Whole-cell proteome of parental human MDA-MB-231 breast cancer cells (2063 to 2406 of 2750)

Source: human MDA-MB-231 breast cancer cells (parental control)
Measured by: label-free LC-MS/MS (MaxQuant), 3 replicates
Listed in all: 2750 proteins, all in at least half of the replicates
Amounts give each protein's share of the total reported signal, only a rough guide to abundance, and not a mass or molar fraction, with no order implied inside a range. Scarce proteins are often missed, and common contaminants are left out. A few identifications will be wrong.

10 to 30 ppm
AARSD1, Alanyl-tRNA editing protein Aarsd1
ACAA2, 3-ketoacyl-CoA thiolase, mitochondrial
ACBD3, Golgi resident protein GCP60
ADAM10, Disintegrin and metalloproteinase domain-containing protein 10
ADD1, Alpha-adducin
AHNAK2, Protein AHNAK2
AK3, GTP:AMP phosphotransferase AK3, mitochondrial
AK6, Adenylate kinase isoenzyme 6
ALDH16A1, Aldehyde dehydrogenase family 16 member A1
ALDH3A2, Aldehyde dehydrogenase family 3 member A2
ALG1, Chitobiosyldiphosphodolichol beta-mannosyltransferase
ALG5, Dolichyl-phosphate beta-glucosyltransferase
ANKRD17, Ankyrin repeat domain-containing protein 17
AP2S1, AP-2 complex subunit sigma
APIP, Methylthioribulose-1-phosphate dehydratase
ARAP1, Arf-GAP with Rho-GAP domain, ANK repeat and PH domain-containing protein 1
ARFGAP2, ADP-ribosylation factor GTPase-activating protein 2
ARL2, ADP-ribosylation factor-like protein 2
ARL6IP5, PRA1 family protein 3
ARMT1, Damage-control phosphatase ARMT1
ASH2L, Set1/Ash2 histone methyltransferase complex subunit ASH2
ATAD1, Outer mitochondrial transmembrane helix translocase
ATP6V0D1, V-type proton ATPase subunit d 1
ATP6V1H, V-type proton ATPase subunit H
BAIAP2, BAR/IMD domain-containing adapter protein 2
BAZ1B, Tyrosine-protein kinase BAZ1B
BCAR3, Breast cancer anti-estrogen resistance protein 3
BCAT1, Branched-chain-amino-acid aminotransferase, cytosolic
BCL2L1, Bcl-2-like protein 1
BIN1, Myc box-dependent-interacting protein 1
BROX, BRO1 domain-containing protein BROX
BUD31, Protein BUD31 homolog
C9orf78, Splicing factor C9orf78
CAMK2D, Calcium/calmodulin-dependent protein kinase type II subunit delta
CAVIN3, Caveolae-associated protein 3
CBX5, Chromobox protein homolog 5
CCN2, CCN family member 2
CD55, Complement decay-accelerating factor
CD99L2, CD99 antigen-like protein 2
CDC27, Cell division cycle protein 27 homolog
CFDP1, Craniofacial development protein 1
CGAS, Cyclic GMP-AMP synthase
CHLSN, Protein cholesin
CHMP5, Charged multivesicular body protein 5
CHMP6, Charged multivesicular body protein 6
CHRAC1, Chromatin accessibility complex protein 1
CLNS1A, Methylosome subunit pICln
CLPTM1, Putative lipid scramblase CLPTM1
CMBL, Carboxymethylenebutenolidase homolog
CNOT3, CCR4-NOT transcription complex subunit 3
CNOT9, CCR4-NOT transcription complex subunit 9
COA7, Cytochrome c oxidase assembly factor 7
COPG2, Coatomer subunit gamma-2
COX7A2L, Cytochrome c oxidase subunit 7A2-like, mitochondrial
CPPED1, Serine/threonine-protein phosphatase CPPED1
CPSF1, Cleavage and polyadenylation specificity factor subunit 1
CPT2, Carnitine O-palmitoyltransferase 2, mitochondrial
CRIM1, Cysteine-rich motor neuron 1 protein
CRNKL1, Crooked neck-like protein 1
CSNK1A1, Casein kinase I isoform alpha
CTNNB1, Catenin beta-1
CTR9, RNA polymerase-associated protein CTR9 homolog
CYB5R1, NADH-cytochrome b5 reductase 1
DARS2, Aspartate--tRNA ligase, mitochondrial
DCAF7, DDB1- and CUL4-associated factor 7
DCK, Deoxycytidine kinase
DCTN3, Dynactin subunit 3
DCTPP1, dCTP pyrophosphatase 1
DCXR, L-xylulose reductase
DDX55, ATP-dependent RNA helicase DDX55
DEF6, Differentially expressed in FDCP 6 homolog
DHCR7, 7-dehydrocholesterol reductase
DHFR, Dihydrofolate reductase
DHRS7, Dehydrogenase/reductase SDR family member 7
DHX38, Pre-mRNA-splicing factor ATP-dependent RNA helicase PRP16
DIS3, Exosome complex exonuclease RRP44
DLGAP5, Disks large-associated protein 5
DNAJA3, DnaJ homolog subfamily A member 3, mitochondrial
DOHH, Deoxyhypusine hydroxylase
DPH5, Diphthine methyl ester synthase
EED, Polycomb protein EED
ELP1, Elongator complex protein 1
EMC2, ER membrane protein complex subunit 2
EPS15L1, Epidermal growth factor receptor substrate 15-like 1
ERI1, 3'-5' exoribonuclease 1
ETHE1, Persulfide dioxygenase ETHE1, mitochondrial
FAH, Fumarylacetoacetase
FAM114A1, Protein NOXP20
FASTKD2, FAST kinase domain-containing protein 2, mitochondrial
FDX1, Adrenodoxin, mitochondrial
FHOD1, FH1/FH2 domain-containing protein 1
FLOT1, Flotillin-1
FLOT2, Flotillin-2
FOXK1, Forkhead box protein K1
FUT8, Alpha-(1,6)-fucosyltransferase
GADD45GIP1, Large ribosomal subunit protein mL64
GET4, Golgi to ER traffic protein 4 homolog
GIGYF2, GRB10-interacting GYF protein 2
GLRX, Glutaredoxin-1
GLRX5, Glutaredoxin-related protein 5, mitochondrial
GMPPB, Mannose-1-phosphate guanylyltransferase catalytic subunit beta
GNE, Bifunctional UDP-N-acetylglucosamine 2-epimerase/N-acetylmannosamine kinase
GNL1, Guanine nucleotide-binding protein-like 1
GNL2, Nucleolar GTP-binding protein 2
GOLGA3, Golgin subfamily A member 3
GPATCH4, G patch domain-containing protein 4
GSTZ1, Maleylacetoacetate isomerase
GTF3C4, General transcription factor 3C polypeptide 4
HDDC2, 5'-deoxynucleotidase HDDC2
HDGFL2, Hepatoma-derived growth factor-related protein 2
HIBCH, 3-hydroxyisobutyryl-CoA hydrolase, mitochondrial
HINT2, Adenosine 5'-monophosphoramidase HINT2
HMBS, Porphobilinogen deaminase
HSPA14, Heat shock 70 kDa protein 14
IFIT2, Interferon-induced protein with tetratricopeptide repeats 2
IGF2BP3, Insulin-like growth factor 2 mRNA-binding protein 3
IGFBP7, Insulin-like growth factor-binding protein 7
IL18, Interleukin-18
IMP3, U3 small nucleolar ribonucleoprotein protein IMP3
IQGAP3, Ras GTPase-activating-like protein IQGAP3
IRF2BP2, Interferon regulatory factor 2-binding protein 2
JMJD6, Bifunctional arginine demethylase and lysyl-hydroxylase JMJD6
JUN, Transcription factor Jun
KDELR1/KDELR2, ER lumen protein-retaining receptor 1
KIF23, Kinesin-like protein KIF23
KIF2A, Kinesin-like protein KIF2A
KIF4A/KIF4B, Chromosome-associated kinesin KIF4A
KIFC1, Kinesin-like protein KIFC1
LANCL2, LanC-like protein 2
LEMD2, LEM domain-containing protein 2
LEMD3, Inner nuclear membrane protein Man1
LGALS8, Galectin-8
LNPEP, Leucyl-cystinyl aminopeptidase
LRCH3, DISP complex protein LRCH3
LRRC40, Leucine-rich repeat-containing protein 40
LSM1, U6 snRNA-associated Sm-like protein LSm1
LSM3, U6 snRNA-associated Sm-like protein LSm3
LSM5, U6 snRNA-associated Sm-like protein LSm5
LUZP1, Leucine zipper protein 1
MACROD1, ADP-ribose glycohydrolase MACROD1
MAGT1, Dolichyl-diphosphooligosaccharide--protein glycosyltransferase subunit MAGT1
MAIP1, m-AAA protease-interacting protein 1, mitochondrial
MAK16, Protein MAK16 homolog
MAN2A1, Alpha-mannosidase 2
MBD3, Methyl-CpG-binding domain protein 3
MCCC1, Methylcrotonoyl-CoA carboxylase subunit alpha, mitochondrial
MCCC2, Methylcrotonoyl-CoA carboxylase beta chain, mitochondrial
MEA1, Male-enhanced antigen 1
MEAK7, MTOR-associated protein MEAK7
MICAL2, [F-actin]-monooxygenase MICAL2
MPDU1, Mannose-P-dolichol utilization defect 1 protein
MRI1, Methylthioribose-1-phosphate isomerase
MRPL1, Large ribosomal subunit protein uL1m
MRPL15, Large ribosomal subunit protein uL15m
MRPL38, Large ribosomal subunit protein mL38
MRPL44, Large ribosomal subunit protein mL44
MRPL46, Large ribosomal subunit protein mL46
MRPL50, Large ribosomal subunit protein mL50
MRPL58, Large ribosomal subunit protein mL62
MRPS23, Small ribosomal subunit protein mS23
MRPS26, Small ribosomal subunit protein mS26
MRPS27, Small ribosomal subunit protein mS27
MRPS6, Small ribosomal subunit protein bS6m
MT-ATP6, ATP synthase F(0) complex subunit a
MTPAP, Poly(A) RNA polymerase, mitochondrial
MVK, Mevalonate kinase
MXRA7, Matrix-remodeling-associated protein 7
NDC1, Nucleoporin NDC1
NDUFA10, NADH dehydrogenase [ubiquinone] 1 alpha subcomplex subunit 10, mitochondrial
NDUFA13, NADH dehydrogenase [ubiquinone] 1 alpha subcomplex subunit 13
NDUFA2, NADH dehydrogenase [ubiquinone] 1 alpha subcomplex subunit 2
NDUFB11, NADH dehydrogenase [ubiquinone] 1 beta subcomplex subunit 11, mitochondrial
NDUFC2/NDUFC2-KCTD14, NADH dehydrogenase [ubiquinone] 1 subunit C2
NDUFS6, NADH dehydrogenase [ubiquinone] iron-sulfur protein 6, mitochondrial
NDUFS8, NADH dehydrogenase [ubiquinone] iron-sulfur protein 8, mitochondrial
NECTIN2, Nectin-2
NEK7, Serine/threonine-protein kinase Nek7
NELFB, Negative elongation factor B
NEMF, Ribosome quality control complex subunit NEMF
NGDN, Neuroguidin
NHP2, H/ACA ribonucleoprotein complex subunit 2
NIF3L1, NIF3-like protein 1
NKRF, NF-kappa-B-repressing factor
NLN, Neurolysin, mitochondrial
NNMT, Nicotinamide N-methyltransferase
NOA1, Nitric oxide-associated protein 1
NOC3L, Nucleolar complex protein 3 homolog
NOC4L, Nucleolar complex protein 4 homolog
NOL6, Nucleolar protein 6
NOP10, H/ACA ribonucleoprotein complex subunit 3
NOSIP, Nitric oxide synthase-interacting protein
NPTN, Neuroplastin
NT5C, 5'(3')-deoxyribonucleotidase, cytosolic type
NT5C2, Cytosolic purine 5'-nucleotidase
NT5DC3, 5'-nucleotidase domain-containing protein 3
NUBP1, Cytosolic Fe-S cluster assembly factor NUBP1
NUDCD3, NudC domain-containing protein 3
NUDT2, Bis(5'-nucleosyl)-tetraphosphatase [asymmetrical]
NUDT3, Diphosphoinositol polyphosphate phosphohydrolase 1
NUP88, Nuclear pore complex protein Nup88
OGA, Protein O-GlcNAcase
OGFOD1, Prolyl 3-hydroxylase OGFOD1
OSTF1, Osteoclast-stimulating factor 1
OTULIN, Ubiquitin thioesterase otulin
PAF1, RNA polymerase II-associated factor 1 homolog
PAPOLA, Poly(A) polymerase alpha
PAPSS1, Bifunctional 3'-phosphoadenosine 5'-phosphosulfate synthase 1
PARN, Poly(A)-specific ribonuclease PARN
PCM1, Pericentriolar material 1 protein
PDCD4, Programmed cell death protein 4
PDHX, Pyruvate dehydrogenase protein X component, mitochondrial
PDXK, Pyridoxal kinase
PELP1, Proline-, glutamic acid- and leucine-rich protein 1
PIH1D1, PIH1 domain-containing protein 1
PITHD1, PITH domain-containing protein 1
PLD3, 5'-3' exonuclease PLD3
PLOD1, Procollagen-lysine,2-oxoglutarate 5-dioxygenase 1
PLS1, Plastin-1
PMPCA, Mitochondrial-processing peptidase subunit alpha
PMVK, Phosphomevalonate kinase
POGLUT3, Protein O-glucosyltransferase 3
POLD1, DNA polymerase delta catalytic subunit
POLD2, DNA polymerase delta subunit 2
POLE3, DNA polymerase epsilon subunit 3
POLR1A, DNA-directed RNA polymerase I subunit RPA1
POLR1G, DNA-directed RNA polymerase I subunit RPA34
POLR2G, DNA-directed RNA polymerase II subunit RPB7
PPIL4, Peptidyl-prolyl cis-trans isomerase-like 4
PPM1F, Protein phosphatase 1F
PPP1R7, Protein phosphatase 1 regulatory subunit 7
PPP1R8, Nuclear inhibitor of protein phosphatase 1
PPP1R9B, Neurabin-2
PPP2R5E, Serine/threonine-protein phosphatase 2A 56 kDa regulatory subunit epsilon isoform
PPP4C, Serine/threonine-protein phosphatase 4 catalytic subunit
PPP4R2, Serine/threonine-protein phosphatase 4 regulatory subunit 2
PPP4R3A, Serine/threonine-protein phosphatase 4 regulatory subunit 3A
PPP6C, Serine/threonine-protein phosphatase 6 catalytic subunit
PRKCA, Protein kinase C alpha type
PRPF38B, Pre-mRNA-splicing factor 38B
PRRC1, Protein PRRC1
PSMG1, Proteasome assembly chaperone 1
PSMG2, Proteasome assembly chaperone 2
PTER, N-acetyltaurine hydrolase
PTGR2, Prostaglandin reductase 2
PTK7, Inactive tyrosine-protein kinase 7
PTP4A2/PTP4A1, Protein tyrosine phosphatase type IVA 2
PTPN23, Tyrosine-protein phosphatase non-receptor type 23
PUS7, Pseudouridylate synthase 7 homolog
QRICH1, Transcriptional regulator QRICH1
QTRT2, Queuine tRNA-ribosyltransferase accessory subunit 2
RAB11FIP5, Rab11 family-interacting protein 5
RAB12, Ras-related protein Rab-12
RAI14, Ankycorbin
RAPH1, Ras-associated and pleckstrin homology domains-containing protein 1
RBFOX2/RBFOX1/RBFOX3, RNA binding protein fox-1 homolog 2
RBM19, Probable RNA-binding protein 19
RBM22, Pre-mRNA-splicing factor RBM22
RBM42, RNA-binding protein 42
RBMS2, RNA-binding motif, single-stranded-interacting protein 2
RIF1, Telomere-associated protein RIF1
RIGI, Antiviral innate immune response receptor RIG-I
RIN1, Ras and Rab interactor 1
RIOX1, Ribosomal oxygenase 1
RNF114, E3 ubiquitin-protein ligase RNF114
RNMT, mRNA cap guanine-N(7) methyltransferase
RO60, RNA-binding protein RO60
ROCK1, Rho-associated protein kinase 1
ROMO1, Reactive oxygen species modulator 1
RPE, Ribulose-phosphate 3-epimerase
RPS6KA3, Ribosomal protein S6 kinase alpha-3
RSF1, Remodeling and spacing factor 1
RTCA, RNA 3'-terminal phosphate cyclase
RUFY1, RUN and FYVE domain-containing protein 1
RWDD1, RWD domain-containing protein 1
SCAMP1, Secretory carrier-associated membrane protein 1
SDAD1, Protein SDA1 homolog
SDC1, Syndecan-1
SDF4, 45 kDa calcium-binding protein
SDHC, Succinate dehydrogenase cytochrome b560 subunit, mitochondrial
SEC11A, Signal peptidase complex catalytic subunit SEC11A
SEC24D, Protein transport protein Sec24D
SEL1L, Protein sel-1 homolog 1
SLC20A1, Sodium-dependent phosphate transporter 1
SLC35B2, Adenosine 3'-phospho 5'-phosphosulfate transporter 1
SLC43A3, Equilibrative nucleobase transporter 1
SLC7A1, High affinity cationic amino acid transporter 1
SLTM, SAFB-like transcription modulator
SMYD5, Protein-lysine N-trimethyltransferase SMYD5
SNX5, Sorting nexin-5
SOD2, Superoxide dismutase [Mn], mitochondrial
SPART, Spartin
SPINT2, Kunitz-type protease inhibitor 2
SRP19, Signal recognition particle 19 kDa protein
STUB1, E3 ubiquitin-protein ligase CHIP
STX7, Syntaxin-7
STXBP3, Syntaxin-binding protein 3
SUCLA2, Succinate--CoA ligase [ADP-forming] subunit beta, mitochondrial
SUPT6H, Transcription elongation factor SPT6
SZRD1, SUZ RNA-binding domain-containing
TACC1, Transforming acidic coiled-coil-containing protein 1
TAP1, Antigen peptide transporter 1
TAPBP, Tapasin
TBL2, Transducin beta-like protein 2
TEX10, Testis-expressed protein 10
TGFBR2, TGF-beta receptor type-2
TGOLN2, Trans-Golgi network integral membrane protein 2
THOC3, THO complex subunit 3
THOC6, THO complex subunit 6
THUMPD1, THUMP domain-containing protein 1
TM9SF2, Transmembrane 9 superfamily member 2
TMED1, Transmembrane emp24 domain-containing protein 1
TMEM59, Transmembrane protein 59
TMX2, Thioredoxin-related transmembrane protein 2
TOE1, Target of EGR1 protein 1
TOMM6, Mitochondrial import receptor subunit TOM6 homolog
TOR1AIP2, Torsin-1A-interacting protein 2
TRIM23, E3 ubiquitin-protein ligase TRIM23
TRIM33, E3 ubiquitin-protein ligase TRIM33
TRIP12, E3 ubiquitin-protein ligase TRIP12
TRMT5, tRNA (guanine(37)-N(1))-methyltransferase
TSC22D2, TSC22 domain family protein 2
TSNAX, Translin-associated protein X
TTC9C, Tetratricopeptide repeat protein 9C
TXN2, Thioredoxin, mitochondrial
UBA5, Ubiquitin-like modifier-activating enzyme 5
UBASH3B, Ubiquitin-associated and SH3 domain-containing protein B
UBE2T, Ubiquitin-conjugating enzyme E2 T
UBE2V2, Ubiquitin-conjugating enzyme E2 variant 2
UBQLN4, Ubiquilin-4
UBXN4, UBX domain-containing protein 4
UFC1, Ubiquitin-fold modifier-conjugating enzyme 1
UGCG, Ceramide glucosyltransferase
UQCC1, Ubiquinol-cytochrome c reductase complex assembly factor 1
UQCC2, Ubiquinol-cytochrome c reductase complex assembly factor 2
UQCRQ, Cytochrome b-c1 complex subunit 8
UTP3, Something about silencing protein 10
UTP6, U3 small nucleolar RNA-associated protein 6 homolog
VAMP7, Vesicle-associated membrane protein 7
VPS4B, Vacuolar protein sorting-associated protein 4B
WAPL, Wings apart-like protein homolog
WDHD1, WD repeat and HMG-box DNA-binding protein 1
WDR18, WD repeat-containing protein 18
YIPF3, Protein YIPF3
ZW10, Centromere/kinetochore protein zw10 homolog